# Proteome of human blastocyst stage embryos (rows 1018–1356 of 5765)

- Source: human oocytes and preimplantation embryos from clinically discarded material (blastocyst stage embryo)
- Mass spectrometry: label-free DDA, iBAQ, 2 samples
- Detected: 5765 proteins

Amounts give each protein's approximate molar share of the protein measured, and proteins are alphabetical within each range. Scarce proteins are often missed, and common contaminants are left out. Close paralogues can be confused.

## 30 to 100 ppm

| gene name | description |
| --- | --- |
| AAMP | Angio-associated migratory cell protein |
| ABCE1 | ATP-binding cassette sub-family E member 1 |
| ABCF1 | ATP-binding cassette sub-family F member 1 |
| ABCF2 | ATP-binding cassette sub-family F member 2 |
| ABHD14B | Putative protein-lysine deacylase ABHD14B |
| ACCSL | Probable inactive 1-aminocyclopropane-1-carboxylate synthase-like protein 2 |
| ACTR1A | Alpha-centractin |
| ADAM17 | Disintegrin and metalloproteinase domain-containing protein 17 |
| AFG3L2 | Mitochondrial inner membrane m-AAA protease component AFG3L2 |
| AGL | Glycogen debranching enzyme |
| AHNAK | Neuroblast differentiation-associated protein AHNAK |
| AIMP1 | Aminoacyl tRNA synthase complex-interacting multifunctional protein 1 |
| AIMP2 | Aminoacyl tRNA synthase complex-interacting multifunctional protein 2 |
| ALDH1B1 | Aldehyde dehydrogenase X, mitochondrial |
| ALDH6A1 | Methylmalonate-semialdehyde/malonate-semialdehyde dehydrogenase [acylating], mitochondrial |
| ALG5 | Dolichyl-phosphate beta-glucosyltransferase |
| ANKRD11 | Ankyrin repeat domain-containing protein 11 |
| ANXA3 | Annexin A3 |
| ANXA5 | Annexin A5 |
| AP2B1 | AP-2 complex subunit beta |
| AP2S1 | AP-2 complex subunit sigma |
| APOL2 | Apolipoprotein L2 |
| APOOL | MICOS complex subunit MIC27 |
| APPL1 | DCC-interacting protein 13-alpha |
| ARF6 | ADP-ribosylation factor 6 |
| ARHGAP1 | Rho GTPase-activating protein 1 |
| ARPC2 | Actin-related protein 2/3 complex subunit 2 |
| ARPC3 | Actin-related protein 2/3 complex subunit 3 |
| ASRGL1 | Isoaspartyl peptidase/L-asparaginase |
| BCAP31 | B-cell receptor-associated protein 31 |
| BCHE | Cholinesterase |
| BCL2L10 | Bcl-2-like protein 10 |
| BICDL2 | BICD family-like cargo adapter 2 |
| BLMH | Bleomycin hydrolase |
| BOP1 | Ribosome biogenesis protein BOP1 |
| BRAF | Serine/threonine-protein kinase B-raf |
| CAD | Multifunctional protein CAD |
| CAPNS1 | Calpain small subunit 1 |
| CBR4 | 3-oxoacyl-[acyl-carrier-protein] reductase |
| CBX1 | Chromobox protein homolog 1 |
| CD81 | CD81 antigen |
| CDC7 | Cell division cycle 7-related protein kinase |
| CFL2 | Cofilin-2 |
| CGN | Cingulin |
| CHCHD6 | MICOS complex subunit MIC25 |
| CHMP4B | Charged multivesicular body protein 4b |
| CHST13 | Carbohydrate sulfotransferase 13 |
| CHTF18 | Chromosome transmission fidelity protein 18 homolog |
| CHTF8 | Chromosome transmission fidelity protein 8 homolog |
| CHUK | Inhibitor of nuclear factor kappa-B kinase subunit alpha |
| CIAPIN1 | Anamorsin |
| CNPY3 | Protein canopy homolog 3 |
| COMMD9 | COMM domain-containing protein 9 |
| COPA | Coatomer subunit alpha |
| COPB2 | Coatomer subunit beta' |
| COPG1 | Coatomer subunit gamma-1 |
| COPS2 | COP9 signalosome complex subunit 2 |
| COPS5 | COP9 signalosome complex subunit 5 |
| COX19 | Cytochrome c oxidase assembly protein COX19 |
| CRABP2 | Cellular retinoic acid-binding protein 2 |
| CRK | Adapter molecule crk |
| CSNK2A2 | Casein kinase II subunit alpha' |
| CTSA | Lysosomal protective protein |
| CYB5A | Cytochrome b5 |
| DARS1 | Aspartate--tRNA ligase, cytoplasmic |
| DCAF13 | DDB1- and CUL4-associated factor 13 |
| DCK | Deoxycytidine kinase |
| DDX17 | Probable ATP-dependent RNA helicase DDX17 |
| DDX39A | ATP-dependent RNA helicase DDX39A |
| DHX15 | ATP-dependent RNA helicase DHX15 |
| DIABLO | Diablo IAP-binding mitochondrial protein |
| DNAJB6 | DnaJ homolog subfamily B member 6 |
| DNAJC10 | DnaJ homolog subfamily C member 10 |
| DNLZ | DNL-type zinc finger protein |
| DOT1L | Histone-lysine N-methyltransferase, H3 lysine-79 specific |
| DPPA4 | Developmental pluripotency-associated protein 4 |
| DUS1L | tRNA-dihydrouridine(16/17) synthase [NAD(P)(+)]-like |
| ECD | Protein ecdysoneless homolog |
| EEF1E1 | Eukaryotic translation elongation factor 1 epsilon-1 |
| EFHD2 | EF-hand domain-containing protein D2 |
| EFTUD2 | 116 kDa U5 small nuclear ribonucleoprotein component |
| EIF2A | Eukaryotic translation initiation factor 2A |
| EIF3H | Eukaryotic translation initiation factor 3 subunit H |
| EIF3K | Eukaryotic translation initiation factor 3 subunit K |
| EIF4A2 | Eukaryotic initiation factor 4A-II |
| ERLIN2 | Erlin-2 |
| ESRP2 | Epithelial splicing regulatory protein 2 |
| ETF1 | Eukaryotic peptide chain release factor subunit 1 |
| EXOC1 | Exocyst complex component 1 |
| EXOSC4 | Exosome complex component RRP41 |
| FAM131A | Protein FAM131A |
| FAM162A | Protein FAM162A |
| FAM32A | Protein FAM32A |
| FARSB | Phenylalanine--tRNA ligase beta subunit |
| FAT3 | Protocadherin Fat 3 |
| FDXR | NADPH:adrenodoxin oxidoreductase, mitochondrial |
| FECH | Ferrochelatase, mitochondrial |
| FEN1 | Flap endonuclease 1 |
| FLNA | Filamin-A |
| FMNL2 | Formin-like protein 2 |
| FSCN1 | Fascin |
| FUBP1 | Far upstream element-binding protein 1 |
| FZD5 | Frizzled-5 |
| GADD45GIP1 | Large ribosomal subunit protein mL64 |
| GALNT2 | Polypeptide N-acetylgalactosaminyltransferase 2 |
| GAR1 | H/ACA ribonucleoprotein complex subunit 1 |
| GATC | Glutamyl-tRNA(Gln) amidotransferase subunit C, mitochondrial |
| GDF9 | Growth/differentiation factor 9 |
| GFM1 | Elongation factor G, mitochondrial |
| GFPT1 | Glutamine--fructose-6-phosphate aminotransferase [isomerizing] 1 |
| GGH | Gamma-glutamyl hydrolase |
| GMFB | Glia maturation factor beta |
| GNAI2 | Guanine nucleotide-binding protein G(i) subunit alpha-2 |
| GPS1 | COP9 signalosome complex subunit 1 |
| GRIP1 | Glutamate receptor-interacting protein 1 |
| GRSF1 | G-rich sequence factor 1 |
| GSPT1 | Eukaryotic peptide chain release factor GTP-binding subunit ERF3A |
| GTPBP4 | GTP-binding protein 4 |
| H1-1 | Histone H1.1 |
| HACD3 | Very-long-chain (3R)-3-hydroxyacyl-CoA dehydratase 3 |
| HDDC2 | 5'-deoxynucleotidase HDDC2 |
| HEXA | Beta-hexosaminidase subunit alpha |
| HIBCH | 3-hydroxyisobutyryl-CoA hydrolase, mitochondrial |
| HINT2 | Adenosine 5'-monophosphoramidase HINT2 |
| HMG20A | High mobility group protein 20A |
| HMGCS1 | Hydroxymethylglutaryl-CoA synthase, cytoplasmic |
| HMGN1 | Non-histone chromosomal protein HMG-14 |
| HNRNPUL2 | Heterogeneous nuclear ribonucleoprotein U-like protein 2 |
| HSPA4L | Heat shock 70 kDa protein 4L |
| IARS1 | Isoleucine--tRNA ligase, cytoplasmic |
| IFT25 | Intraflagellar transport protein 25 homolog |
| IMP3 | U3 small nucleolar ribonucleoprotein protein IMP3 |
| IREB2 | Iron-responsive element-binding protein 2 |
| IST1 | IST1 homolog |
| JPT2 | Jupiter microtubule associated homolog 2 |
| KHK | Ketohexokinase |
| KIF14 | Kinesin-like protein KIF14 |
| KPNA3 | Importin subunit alpha-4 |
| KPNA4 | Importin subunit alpha-3 |
| KPNA6 | Importin subunit alpha-7 |
| LAMTOR4 | Ragulator complex protein LAMTOR4 |
| LANCL1 | Glutathione S-transferase LANCL1 |
| LAP3 | Cytosol aminopeptidase |
| LHFPL2 | LHFPL tetraspan subfamily member 2 protein |
| LIMA1 | LIM domain and actin-binding protein 1 |
| LTA4H | Leukotriene A-4 hydrolase |
| LYAR | Cell growth-regulating nucleolar protein |
| LYRM7 | Complex III assembly factor LYRM7 |
| MAD2L1 | Mitotic spindle assembly checkpoint protein MAD2A |
| MAP1LC3B/MAP1LC3B2 | Microtubule-associated protein 1 light chain 3 beta |
| MAP2K2 | Dual specificity mitogen-activated protein kinase kinase 2 |
| MARCKSL1 | MARCKS-related protein |
| MARS1 | Methionine--tRNA ligase, cytoplasmic |
| MCM7 | DNA replication licensing factor MCM7 |
| MCTS1 | Malignant T-cell-amplified sequence 1 |
| METRN | Meteorin |
| MICA | MHC class I polypeptide-related sequence A |
| MMP2 | 72 kDa type IV collagenase |
| MRPL16 | Large ribosomal subunit protein uL16m |
| MRPL18 | Large ribosomal subunit protein uL18m |
| MRPL27 | Large ribosomal subunit protein bL27m |
| MRPL3 | Large ribosomal subunit protein uL3m |
| MRPL42 | Large ribosomal subunit protein mL42 |
| MRPL46 | Large ribosomal subunit protein mL46 |
| MRPL49 | Large ribosomal subunit protein mL49 |
| MRTO4 | mRNA turnover protein 4 homolog |
| MTHFD2 | Bifunctional methylenetetrahydrofolate dehydrogenase/cyclohydrolase, mitochondrial |
| MTX1 | Metaxin-1 |
| MTX2 | Metaxin-2 |
| MYH10 | Myosin-10 |
| NADK2 | NAD kinase 2, mitochondrial |
| NAMPT | Nicotinamide phosphoribosyltransferase |
| NANS | N-acetylneuraminate-9-phosphate synthase |
| NAP1L5 | Nucleosome assembly protein 1-like 5 |
| NDUFA9 | NADH dehydrogenase [ubiquinone] 1 alpha subcomplex subunit 9, mitochondrial |
| NDUFB11 | NADH dehydrogenase [ubiquinone] 1 beta subcomplex subunit 11, mitochondrial |
| NEXN | Nexilin |
| NFU1 | NFU1 iron-sulfur cluster scaffold homolog, mitochondrial |
| NIPSNAP1 | Protein NipSnap homolog 1 |
| NONO | Non-POU domain-containing octamer-binding protein |
| NOP2 | 28S rRNA (cytosine(4447)-C(5))-methyltransferase |
| NRAP | Nebulin-related-anchoring protein |
| NTAN1 | Protein N-terminal asparagine amidohydrolase |
| NTPCR | Cancer-related nucleoside-triphosphatase |
| NUFIP2 | FMR1-interacting protein NUFIP2 |
| NUP43 | Nucleoporin Nup43 |
| OCIAD1 | OCIA domain-containing protein 1 |
| OLA1 | Obg-like ATPase 1 |
| ORC2 | Origin recognition complex subunit 2 |
| OSBP | Oxysterol-binding protein 1 |
| OXSR1 | Serine/threonine-protein kinase OSR1 |
| PABPC4 | Polyadenylate-binding protein 4 |
| PABPN1 | Polyadenylate-binding protein 2 |
| PAFAH1B3 | Platelet-activating factor acetylhydrolase IB subunit alpha1 |
| PAM16 | Mitochondrial import inner membrane translocase subunit TIM16 |
| PARL | Presenilin-associated rhomboid-like protein, mitochondrial |
| PC | Pyruvate carboxylase, mitochondrial |
| PCK2 | Phosphoenolpyruvate carboxykinase [GTP], mitochondrial |
| PCYOX1 | Prenylcysteine oxidase 1 |
| PDCD6IP | Programmed cell death 6-interacting protein |
| PDHX | Pyruvate dehydrogenase protein X component, mitochondrial |
| PFDN2 | Prefoldin subunit 2 |
| PGLS | 6-phosphogluconolactonase |
| PGP | Glycerol-3-phosphate phosphatase |
| PHF6 | PHD finger protein 6 |
| PIR | Pirin |
| PLAA | Phospholipase A-2-activating protein |
| PLS3 | Plastin-3 |
| PMPCB | Mitochondrial-processing peptidase subunit beta |
| POLG2 | DNA polymerase subunit gamma-2 |
| PON2 | Serum paraoxonase/arylesterase 2 |
| PPP1R14A | Protein phosphatase 1 regulatory subunit 14A |
| PPP1R14B | Protein phosphatase 1 regulatory subunit 14B |
| PPP1R7 | Protein phosphatase 1 regulatory subunit 7 |
| PPP3R1 | Calcineurin subunit B type 1 |
| PPP6R3 | Serine/threonine-protein phosphatase 6 regulatory subunit 3 |
| PRKAA2 | 5'-AMP-activated protein kinase catalytic subunit alpha-2 |
| PRKAR1A | cAMP-dependent protein kinase type I-alpha regulatory subunit |
| PRKAR2A | cAMP-dependent protein kinase type II-alpha regulatory subunit |
| PRPSAP1 | Phosphoribosyl pyrophosphate synthase-associated protein 1 |
| PRPSAP2 | Phosphoribosyl pyrophosphate synthase-associated protein 2 |
| PSAT1 | Phosphoserine aminotransferase |
| PSMC3 | 26S proteasome regulatory subunit 6A |
| PSMD1 | 26S proteasome non-ATPase regulatory subunit 1 |
| PSMD14 | 26S proteasome non-ATPase regulatory subunit 14 |
| PSMD9 | 26S proteasome non-ATPase regulatory subunit 9 |
| PSME3 | Proteasome activator complex subunit 3 |
| PSPC1 | Paraspeckle component 1 |
| PTMS | Parathymosin |
| PUF60 | Poly(U)-binding-splicing factor PUF60 |
| PYM1 | Partner of Y14 and mago |
| QARS1 | Glutamine--tRNA ligase |
| RAB10 | Ras-related protein Rab-10 |
| RAB14 | Ras-related protein Rab-14 |
| RAB1B | Ras-related protein Rab-1B |
| RAB21 | Ras-related protein Rab-21 |
| RAB8A | Ras-related protein Rab-8A |
| RABAC1 | Prenylated Rab acceptor protein 1 |
| RAE1 | mRNA export factor RAE1 |
| RANBP2 | E3 SUMO-protein ligase RanBP2 |
| RANGAP1 | Ran GTPase-activating protein 1 |
| RAP1B/RAP1BL | Ras-related protein Rap-1b |
| RAP2C | Ras-related protein Rap-2c |
| RBM39 | RNA-binding protein 39 |
| RBMX | RNA-binding motif protein, X chromosome |
| RIC8B | Chaperone Ric-8B |
| RNF126 | E3 ubiquitin-protein ligase RNF126 |
| ROMO1 | Reactive oxygen species modulator 1 |
| RPA1 | Replication protein A 70 kDa DNA-binding subunit |
| RTCA | RNA 3'-terminal phosphate cyclase |
| S100A16 | Protein S100-A16 |
| SAR1A | Small COPII coat GTPase SAR1A |
| SARNP | SAP domain-containing ribonucleoprotein |
| SCARB2 | Lysosome membrane protein 2 |
| SDHA | Succinate dehydrogenase [ubiquinone] flavoprotein subunit, mitochondrial |
| SEC13 | Protein SEC13 homolog |
| SEC22B | Vesicle-trafficking protein SEC22b |
| SEC61G | Protein transport protein Sec61 subunit gamma |
| SEC63 | Translocation protein SEC63 homolog |
| SERAC1 | Protein SERAC1 |
| SERPINH1 | Serpin H1 |
| SF3A1 | Splicing factor 3A subunit 1 |
| SF3B1 | Splicing factor 3B subunit 1 |
| SF3B3 | Splicing factor 3B subunit 3 |
| SGCE | Epsilon-sarcoglycan |
| SH3PXD2B | SH3 and PX domain-containing protein 2B |
| SIL1 | Nucleotide exchange factor SIL1 |
| SKA1 | SKA complex subunit 1 |
| SLC1A5 | Neutral amino acid transporter B(0) |
| SLC25A13 | Electrogenic aspartate/glutamate antiporter SLC25A13, mitochondrial |
| SLC25A6 | ADP/ATP translocase 3 |
| SLC35A4 | SLC35A4 upstream open reading frame protein |
| SLC37A1 | Glucose-6-phosphate exchanger SLC37A1 |
| SLC7A5 | Large neutral amino acids transporter small subunit 1 |
| SND1 | Staphylococcal nuclease domain-containing protein 1 |
| SNRNP200 | U5 small nuclear ribonucleoprotein 200 kDa helicase |
| SNRPB | Small nuclear ribonucleoprotein-associated proteins B and B' |
| SNRPB2 | U2 small nuclear ribonucleoprotein B'' |
| SNRPC | U1 small nuclear ribonucleoprotein C |
| SOCS6 | Suppressor of cytokine signaling 6 |
| SPAST | Spastin |
| SPEN | Msx2-interacting protein |
| SPTBN1 | Spectrin beta chain, non-erythrocytic 1 |
| SSH1 | Protein phosphatase Slingshot homolog 1 |
| SSRP1 | FACT complex subunit SSRP1 |
| SSU72 | RNA polymerase II subunit A C-terminal domain phosphatase SSU72 |
| STAT5B | Signal transducer and activator of transcription 5B |
| STAU1 | Double-stranded RNA-binding protein Staufen homolog 1 |
| STOM | Stomatin |
| SUPT16H | FACT complex subunit SPT16 |
| SUPT5H | Transcription elongation factor SPT5 |
| SYNE4 | Nesprin-4 |
| TARS1 | Threonine--tRNA ligase 1, cytoplasmic |
| TBL1XR1 | F-box-like/WD repeat-containing protein TBL1XR1 |
| TCEA1 | Transcription elongation factor A protein 1 |
| TEC | Tyrosine-protein kinase Tec |
| TIGAR | Fructose-2,6-bisphosphatase TIGAR |
| TIMM50 | Mitochondrial import inner membrane translocase subunit TIM50 |
| TIMM8A | Mitochondrial import inner membrane translocase subunit Tim8 A |
| TMED10 | Transmembrane emp24 domain-containing protein 10 |
| TMED9 | Transmembrane emp24 domain-containing protein 9 |
| TMEM11 | Transmembrane protein 11, mitochondrial |
| TMEM126A | Transmembrane protein 126A |
| TMEM43 | Transmembrane protein 43 |
| TMEM97 | Sigma intracellular receptor 2 |
| TNPO1 | Transportin-1 |
| TOMM70 | Mitochondrial import receptor subunit TOM70 |
| TOP1 | DNA topoisomerase 1 |
| TOP2B | DNA topoisomerase 2-beta |
| TRMT10C | tRNA methyltransferase 10 homolog C |
| TSFM | Elongation factor Ts, mitochondrial |
| TUBB2B | Tubulin beta-2B chain |
| TWF1 | Twinfilin-1 |
| TWF2 | Twinfilin-2 |
| TXLNG | Gamma-taxilin |
| UBA3 | NEDD8-activating enzyme E1 catalytic subunit |
| UBE2M | NEDD8-conjugating enzyme Ubc12 |
| UBQLN1 | Ubiquilin-1 |
| UBQLN2 | Ubiquilin-2 |
| UGDH | UDP-glucose 6-dehydrogenase |
| UQCRB | Cytochrome b-c1 complex subunit 7 |
| USP14 | Ubiquitin carboxyl-terminal hydrolase 14 |
| UTP3 | Something about silencing protein 10 |
| VARS1 | Valine--tRNA ligase |
| VBP1 | Prefoldin subunit 3 |
| VPS25 | Vacuolar protein-sorting-associated protein 25 |
| VPS35 | Vacuolar protein sorting-associated protein 35 |
| VRK1 | Serine/threonine-protein kinase VRK1 |
| WDR46 | WD repeat-containing protein 46 |
| WDR74 | WD repeat-containing protein 74 |
| WDR82 | WD repeat-containing protein 82 |
| WDR91 | WD repeat-containing protein 91 |
| XPO1 | Exportin-1 |
| XRN2 | 5'-3' exoribonuclease 2 |
| YARS1 | Tyrosine--tRNA ligase, cytoplasmic |
| ZBTB48 | Zinc finger and BTB domain-containing protein 48 |
| ZDHHC8 | Palmitoyltransferase ZDHHC8 |
| ZNF623 | Zinc finger protein 623 |
| ZNF840P | Zinc finger protein 840 |